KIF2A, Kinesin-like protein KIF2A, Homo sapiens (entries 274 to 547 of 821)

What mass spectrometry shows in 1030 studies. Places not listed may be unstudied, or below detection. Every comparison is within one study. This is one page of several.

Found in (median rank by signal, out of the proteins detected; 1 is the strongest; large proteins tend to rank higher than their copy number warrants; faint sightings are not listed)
* choroid plexus organoids	#1800 of 6300 (1 study)
* pericytes	#1800 of 6500 (1 study)
* MV4-11 cells	#1800 of 6300 (6 studies, 1100 to 2400)
* RD cells	#2000 of 7700 (2 studies)
* iPSC-derived myoblasts	#1700 of 5700 (1 study)
* mesangial cells	#1900 of 6800 (1 study)
* MRC-5 cells	#1600 of 4700 (2 studies, 1500 to 1600)
* glioblastoma tumor	#1300 of 3100 (1 study)
* ML-2 cells	#1700 of 5800 (1 study)
* iPSC-derived midbrain progenitor cells	#1900 of 6700 (1 study)
* CD34+ bone marrow cells	#1500 of 4100 (1 study)
* H1299 cells	#1900 of 7300 (3 studies, 1200 to 2200)
* WM239A cells	#1900 of 7200 (1 study)
* DAOY cells	#1800 of 5900 (2 studies, 1300 to 2300)
* NCI-H1568 cells	#1900 of 7200 (1 study)
* GP2d cells	#1800 of 6200 (1 study)
* A375 cells	#1800 of 6000 (13 studies, middle half 1500 to 2200)
* OCI-AML5 cells	#1800 of 5900 (1 study)
* retinal pigment epithelium	#1900 of 7100 (1 study)
* HEL cells	#1700 of 5500 (1 study)
* A431 cells	#2000 of 8000 (2 studies, 2000 to 2100)
* NCI-H23 cells	#1700 of 5400 (2 studies, 1200 to 2200)
* EOL-1 cells	#1800 of 5900 (1 study)
* iPSC-derived cardiomyocytes	#1800 of 6200 (5 studies, 1100 to 2900)
* 143B cells	#1600 of 4500 (1 study)
* A375R cells	#1800 of 5600 (1 study)
* gingival fibroblasts (Homo sapiens with Human alphaherpesvirus 1)	#1700 of 5200 (1 study)
* HL-60 cells	#1800 of 5700 (3 studies, 900 to 2400)
* Mono-Mac-6 cells	#1800 of 6000 (1 study)
* placenta barrier model	#2000 of 7000 (1 study)
* myotubes	#1400 of 3700 (2 studies, 140 to 2700)
* H1688 cells	#1100 of 2200 (1 study)
* blood	#1400 of 3400 (1 study)
* A549 cells (Homo sapiens with Influenza B virus)	#1700 of 5300 (1 study)
* THP-1 cells	#1700 of 5000 (16 studies, middle half 1600 to 1900)
* lentoid bodies	#2200 of 8700 (1 study)
* iPSC-derived astrocytes	#2000 of 6800 (4 studies, 1800 to 2900)
* BLM cells	#2100 of 7700 (1 study)
* U2OS cells	#1700 of 5200 (18 studies, middle half 1400 to 2000)
* UPMM2 cells	#1300 of 3000 (1 study)
* nasal epithelium ALI culture (Homo sapiens with Severe acute respiratory syndrome coronavirus 2)	#1600 of 4300 (1 study)
* HLE-B3 cells	#1600 of 4600 (1 study)
* foreskin fibroblasts	#2000 of 7200 (1 study)
* H441 cells	#2100 of 7600 (3 studies, 1200 to 2500)
* HUVEC-CS cells	#1800 of 5900 (1 study)
* pluripotent stem cells	#1800 of 5600 (1 study)
* nasal epithelium ALI culture	#1600 of 4300 (1 study)
* dorsolateral prefrontal cortex	#1300 of 2800 (1 study)
* MOLM-13 cells	#1800 of 5800 (3 studies, 1300 to 2100)
* SUM159PT cells	#1800 of 5600 (5 studies, 1400 to 2200)
* A673 cells	#1900 of 5900 (2 studies, 1200 to 2500)
* HCT-15 cells	#1800 of 5400 (1 study)
* ERα-CALUX cells	#1700 of 4700 (1 study)
* MIA PaCa-2 cells	#1800 of 5600 (8 studies, middle half 1500 to 2500)
* B cells	#1700 of 4900 (2 studies)
* Ewing sarcoma cells	#2100 of 7300 (1 study)
* HPNE cells	#1700 of 4900 (1 study)
* cultured adipocytes	#1900 of 6000 (1 study)
* fibroblasts	#2000 of 6800 (5 studies, 960 to 3100)
* A-498 cells	#1800 of 5300 (2 studies, 1400 to 2200)
* iPSC-derived cardiomyocyte differentiation culture	#1600 of 4400 (1 study)
* testis	#1900 of 5700 (1 study)
* SK-N-BE(2)-C cells	#1700 of 4700 (1 study)
* dermal microvascular endothelial cells	#2000 of 6700 (2 studies)
* LUHMES cells	#1700 of 4700 (2 studies, 1400 to 1900)
* ovarian carcinoma	#1600 of 4400 (1 study)
* DLD-1 cells	#1700 of 4600 (7 studies, 960 to 3100)
* GAMG cells	#2100 of 7000 (2 studies, 1300 to 2900)
* BJ-5ta cells	#2000 of 6400 (1 study)
* ventricular zone	#1300 of 2600 (1 study)
* 293T cells	#1800 of 5400 (2 studies, 1700 to 1900)
* brain microvascular endothelial cells	#1800 of 5100 (4 studies, 1500 to 3300)
* MCF7 and T47D cells	#2200 of 7400 (1 study)
* SCC13 cells	#1600 of 4400 (1 study)
* CHME3 cells	#1500 of 3800 (1 study)
* bone marrow mesenchymal stem cells	#1900 of 5500 (2 studies, 1100 to 2600)
* MEL202 R625G-DEG cells	#2200 of 7900 (1 study)
* pancreatic duct-like organoids	#1800 of 5200 (2 studies, 1400 to 2200)
* SW480 and SW620 cells	#1500 of 3700 (1 study)
* OE33 cells	#1900 of 5500 (1 study)
* OV81.2 cells	#2100 of 7200 (1 study)
* Calu-3 cells	#2200 of 7400 (2 studies, 1900 to 2400)
* HaCaT cells	#2100 of 7100 (4 studies, 1600 to 2400)
* ovarian tumor	#2200 of 7300 (3 studies, 2000 to 4400)
* colon organoids	#2200 of 7500 (1 study)
* mammary epithelial and breast cancer cell lines	#1700 of 4300 (1 study)
* HUVEC	#2100 of 6500 (5 studies, 1000 to 2500)
* Huh7 cells	#2200 of 7500 (8 studies, middle half 2100 to 2500)
* OCI-AML3 cells	#1700 of 4300 (3 studies, 830 to 2000)
* pericytes (Homo sapiens with Human immunodeficiency virus 1 with Severe acute respiratory syndrome coronavirus 2)	#2100 of 6500 (1 study)
* Huh7 cells (Homo sapiens with MERS coronavirus)	#2100 of 6900 (1 study)
* Capan-2 cells	#1800 of 4900 (1 study)
* RMG-1 cells	#1300 of 2500 (1 study)
* THP-1 cells (Homo sapiens with Semliki Forest virus)	#1800 of 4900 (1 study)
* RPTEC/TERT1 cells	#1600 of 4000 (1 study)
* peripheral blood leukemia cells	#1900 of 5600 (3 studies, 1800 to 2000)
* AML blasts	#1900 of 5000 (1 study)
* Caco-2 cells (Homo sapiens with Severe acute respiratory syndrome coronavirus 2)	#1900 of 5100 (4 studies, 1600 to 2100)
* prostate cancer cells	#2400 of 8400 (2 studies)
* CD8+ T cells	#1300 of 2600 (3 studies, 1200 to 1500)
* brainstem organoids	#1400 of 3000 (1 study)
* SU-DIPGXIII cells	#1300 of 2600 (1 study)
* limbal epithelial stem cells	#1700 of 4100 (1 study)
* A549 cells (Homo sapiens with Severe acute respiratory syndrome coronavirus 2)	#1800 of 4500 (3 studies, 1600 to 1900)
* PL-21 cells	#2000 of 5700 (1 study)
* OECM-1 cells	#2200 of 6700 (1 study)
* pericytes (Homo sapiens with Severe acute respiratory syndrome coronavirus 2)	#2200 of 6500 (1 study)
* CD8+ T cell clones	#1400 of 2800 (1 study)
* intermediate monocytes	#1700 of 4100 (1 study)
* pelvis	#2000 of 5400 (1 study)
* iPSC-derived endothelial cells	#2200 of 6700 (1 study)
* cholangiocytes	#2400 of 7500 (1 study)
* endothelial cells	#1800 of 4300 (1 study)
* LM3 cells	#2000 of 5300 (1 study)
* AsPC-1 cells	#1700 of 4000 (3 studies, 1700 to 2000)
* KM12L4a cells	#2100 of 5600 (1 study)
* motor cortex	#1500 of 3000 (1 study)
* ReN-derived astrocytes	#1300 of 2300 (1 study)
* peripheral blood AML blasts	#2000 of 5500 (1 study)
* Panc-1 cells	#2200 of 6600 (5 studies, 1800 to 2400)
* UT-7 cells	#2100 of 5900 (1 study)
* tonsil	#1900 of 5000 (1 study)
* Caco-2 cells	#2000 of 5200 (5 studies, 1200 to 2300)
* MDA-MB-231-LM2 cells	#2100 of 5600 (1 study)
* CHLA-266 cells	#1500 of 2700 (1 study)
* BE(2)-C cells	#2100 of 5400 (2 studies, 1800 to 2300)
* HCCLM3 cells	#2100 of 5800 (1 study)
* astrocytes	#1800 of 4000 (3 studies, 1300 to 2200)
* vertebra	#2100 of 5700 (1 study)
* NB4 cells	#2000 of 4900 (2 studies, 1800 to 2100)
* chronic lymphocytic leukemia cells	#1700 of 3800 (3 studies, 1400 to 2200)
* MDA-MB-468 cells	#2200 of 6200 (4 studies, 1800 to 2600)
* HCT116 cells	#2100 of 5800 (27 studies, middle half 1800 to 2400)
* LNCaP AI cells	#2300 of 6700 (1 study)
* MCF-7 cells	#2200 of 6400 (19 studies, middle half 1900 to 2500)
* HFE cells	#1200 of 1700 (1 study)
* HFF-1 cells	#2100 of 5400 (3 studies, 1400 to 2500)
* MKN cells	#1300 of 2200 (1 study)
* SK-OV-3 cells	#1900 of 4400 (4 studies, 1700 to 2000)
* NCH82 cells	#1400 of 2600 (1 study)
* EGI-1 cells	#2200 of 5800 (1 study)
* UPMD2 cells	#1600 of 3200 (1 study)
* MCF10A cells	#2300 of 6300 (7 studies, 1800 to 3300)
* OVCAR-8 cells	#2200 of 6000 (3 studies, 1400 to 3000)
* pheochromocytoma cells	#1700 of 3600 (1 study)
* high-grade glioma	#1700 of 3500 (2 studies, 1200 to 2200)
* MO3.13 cells	#1600 of 3200 (1 study)
* skeletal muscle	#2000 of 5100 (1 study)
* EBC-1 cells	#2400 of 7100 (1 study)
* AML cells	#2200 of 5800 (4 studies, 1700 to 2900)
* RPE1 cells	#1800 of 3800 (4 studies, 1500 to 2400)
* NCI-H1975 cells	#2600 of 7900 (1 study)
* N/TERT keratinocytes	#2000 of 4700 (1 study)
* bladder cancer cell lines	#2000 of 4900 (1 study)
* medulla oblongata	#1600 of 2900 (1 study)
* MM.1S cells	#2200 of 5600 (8 studies, middle half 1800 to 2400)
* patient-derived tumoroids	#2400 of 6600 (1 study)
* SKOV3-IP1 cells	#2300 of 6300 (1 study)
* hepatic stellate cells	#2300 of 6400 (1 study)
* THP-1 macrophages	#2200 of 5500 (6 studies, 1700 to 2600)
* ChiPS4 cells	#1800 of 3900 (1 study)
* valve interstitial cells	#2500 of 7600 (1 study)
* SET-2 cells	#2200 of 5900 (1 study)
* HFF-1 cells (Homo sapiens with Human betaherpesvirus 5)	#2100 of 5100 (1 study)
* colorectal tumor	#2300 of 6100 (3 studies, 2100 to 3600)
* HK-2 cells (Homo sapiens with Severe acute respiratory syndrome coronavirus 2)	#1900 of 4300 (1 study)
* PEO1 cells	#2300 of 6300 (1 study)
* microglia	#2500 of 7200 (1 study)
* pancreatic islets	#2200 of 5800 (2 studies, 1800 to 2700)
* trophoblast stem cells	#2100 of 5200 (2 studies, 1900 to 2300)
* SiHa cells (Homo sapiens with Human papillomavirus type 16)	#1800 of 3900 (1 study)
* mature monocyte-derived dendritic cells	#1800 of 3800 (1 study)
* stem cell-derived islets	#2000 of 4700 (1 study)
* peripheral blood leukocytes	#1900 of 4100 (1 study)
* head and neck squamous cell carcinoma tumor	#2800 of 9200 (1 study)
* iPSC-derived macrophages	#2000 of 4500 (4 studies, 1400 to 2900)
* iPSC-derived cardioids	#2000 of 4600 (1 study)
* aortic smooth muscle cells	#2200 of 5300 (1 study)
* MDA-MB-231 cells	#2100 of 4900 (31 studies, middle half 1300 to 2500)
* CaOV3 cells	#2100 of 5000 (1 study)
* MFM223 and MDA-MB-231 cells	#2500 of 6900 (1 study)
* 22Rv1 cells	#2200 of 5600 (4 studies, 1500 to 2800)
* AGS cells	#2200 of 5300 (3 studies, 1700 to 2300)
* Huh1 cells	#2300 of 5900 (2 studies, 2000 to 2600)
* 92-1 cells	#1600 of 2900 (1 study)
* MKN45 cells	#1500 of 2400 (1 study)
* trigeminal ganglion	#1500 of 2300 (1 study)
* thymus	#1700 of 3100 (1 study)
* OCI cells	#1600 of 2900 (1 study)
* myoblasts	#1800 of 3400 (1 study)
* exocrine pancreas parenchyma	#2400 of 5900 (1 study)
* placental villi (Homo sapiens with Zika virus)	#1700 of 3200 (1 study)
* LGG275 astrocytoma cells	#2200 of 5300 (1 study)
* SK-MEL-239 cells	#2100 of 4700 (1 study)
* RERF-LC-KJ cells	#1800 of 3300 (1 study)
* metastatic tumor	#1400 of 2100 (1 study)
* skull	#2000 of 4200 (2 studies, 1800 to 2200)
* Huh7 cells (Homo sapiens with Severe acute respiratory syndrome coronavirus 2)	#2400 of 5900 (2 studies, 2200 to 2500)
* LN-18 cells	#1500 of 2300 (1 study)
* JHOC-5 cells	#2600 of 6900 (2 studies, 1900 to 3300)
* NCI-H2030 cells	#2300 of 5600 (2 studies, 1900 to 2800)
* OV231 cells	#2600 of 7200 (1 study)
* patient-derived glioblastoma cells	#2000 of 4100 (1 study)
* craniopharyngioma	#1900 of 3600 (1 study)
* Hs 578T cells	#2300 of 5600 (2 studies, 1700 to 3000)
* SK-BR-3 cells	#2400 of 5700 (2 studies, 2200 to 2500)
* DU145 cells	#2500 of 6200 (2 studies, 2100 to 2800)
* endothelial colony forming cells	#2900 of 8300 (1 study)
* PNT1A cells	#2300 of 5300 (1 study)
* cancer-associated fibroblasts	#2600 of 6700 (2 studies, 2200 to 2900)
* coronary artery endothelial cells	#2200 of 4800 (2 studies, 2100 to 2200)
* esophagus	#2400 of 5900 (2 studies, 1700 to 3100)
* SNU-387 cells	#2500 of 6300 (2 studies, 2300 to 2700)
* astrocytes (Homo sapiens with Severe acute respiratory syndrome coronavirus 2)	#2400 of 5600 (1 study)
* mammary xenograft tumor (Homo sapiens with Mus musculus)	#2900 of 8100 (1 study)
* myoblasts (Homo sapiens with Zika virus)	#1800 of 3300 (1 study)
* HPAC cells	#2500 of 6100 (1 study)
* HaCaT cells (Homo sapiens with Human alphaherpesvirus 1)	#2400 of 5800 (1 study)
* astrocytes (Homo sapiens with Human immunodeficiency virus 1 with Severe acute respiratory syndrome coronavirus 2)	#2400 of 5600 (1 study)
* HepG2 cells	#2700 of 7000 (16 studies, middle half 2300 to 3200)
* HBEC3-KT cells	#2200 of 4600 (1 study)
* nasal mucosa	#2000 of 4000 (1 study)
* KURAMOCHI cells	#2300 of 5100 (1 study)
* HT-1080 cells	#2200 of 4600 (4 studies, 1400 to 2500)
* liver sinusoidal endothelial cells	#2700 of 6800 (1 study)
* urothelial tumoroids	#2000 of 3800 (1 study)
* MelJuSo cells	#2300 of 5000 (2 studies, 1700 to 2900)
* skull bone marrow	#2100 of 4300 (1 study)
* U251 cells	#2400 of 5400 (3 studies, 1100 to 2400)
* synovial membrane	#2700 of 7000 (1 study)
* umbilical cord blood	#1500 of 2200 (1 study)
* mature monocyte-derived dendritic cells (Homo sapiens with human herpesvirus 1)	#2000 of 3800 (1 study)
* OMM2.5 cells	#1900 of 3400 (1 study)
* femoral artery	#2000 of 3600 (1 study)
* bone marrow mesenchymal stromal cells	#2500 of 5800 (1 study)
* intestinal organoid monolayers (Homo sapiens with microbial community)	#2600 of 6300 (1 study)
* LS174T cells	#2300 of 4700 (2 studies, 2100 to 2500)
* spleen	#1900 of 3200 (1 study)
* HFFF-TERT fibroblasts (Homo sapiens with human cytomegalovirus)	#2500 of 5800 (1 study)
* WI-38 cells	#1700 of 2500 (1 study)
* carotid atherosclerotic plaque	#2200 of 4400 (1 study)
* monocytes	#1800 of 3000 (1 study)
* Hs 766T cells	#1700 of 2700 (1 study)
* thrombus	#1600 of 2300 (1 study)
* BeWo b30 cells	#2100 of 4000 (1 study)
* T47D cells	#2400 of 5200 (6 studies, 2000 to 3200)
* H4 cells	#2400 of 5100 (1 study)
* gastric cancer cell lines	#2900 of 7500 (1 study)
* MUTZ-3 cells	#2200 of 4200 (1 study)
* cultured breast cell line	#2800 of 6900 (1 study)
* AC16 cells (Homo sapiens with Severe acute respiratory syndrome coronavirus 2)	#2200 of 4400 (1 study)
* PC-3 cells	#2800 of 6600 (8 studies, middle half 2200 to 3100)
* breast tumor	#2400 of 4900 (3 studies, 2100 to 2800)
* acute myeloid leukemia cells	#2200 of 4300 (1 study)
* hematopoietic stem cells	#2000 of 3500 (1 study)
* synovial fibroblasts	#2600 of 6000 (1 study)
* Panc 10.05 cells	#2500 of 5500 (1 study)
* Patu-T cells	#1800 of 2800 (1 study)
* SF188 cells	#1800 of 2800 (1 study)
* LNCaP cells	#2700 of 6300 (5 studies, 2000 to 3300)
* lung	#3000 of 7300 (4 studies, 1600 to 3800)
* iPS cells	#2100 of 3800 (4 studies, 1500 to 2300)
* BT-474 cells	#2700 of 6100 (3 studies, 2000 to 2800)
* bone marrow stromal stem cells	#2100 of 3700 (1 study)
* RT-112 cells	#1800 of 2600 (1 study)
* tumor pericytes	#2600 of 5600 (1 study)
* N/TERT-1 keratinocytes	#2900 of 6900 (1 study)
* NCI-H292 cells	#2700 of 6000 (1 study)
* NCI-H1650 cells	#2000 of 3300 (1 study)
* tumor-associated macrophages	#2400 of 4700 (2 studies, 870 to 4000)
* neutrophils	#2200 of 3900 (2 studies, 1900 to 2500)
* honeycomb cyst airway	#2100 of 3500 (1 study)
* SW48 cells	#2100 of 3400 (1 study)
* meibomian gland carcinoma cells	#2200 of 3800 (1 study)